Title: cadm3 (Cell adhesion molecule 3), Danio rerio [B0CLV6]

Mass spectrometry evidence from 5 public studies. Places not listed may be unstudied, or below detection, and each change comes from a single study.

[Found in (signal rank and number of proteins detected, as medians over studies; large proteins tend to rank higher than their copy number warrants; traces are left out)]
eye; #770 of 2700 (1 study)
larva; #760 of 1300 (1 study)
larval trunk; #2400 of 5700 (1 study)
embryo; #2900 of 7700 (1 study)

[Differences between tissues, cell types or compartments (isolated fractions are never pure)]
lens nucleus vs lens cortex, in lens of adult wild-type AB zebrafish: 4.5x higher (n=3)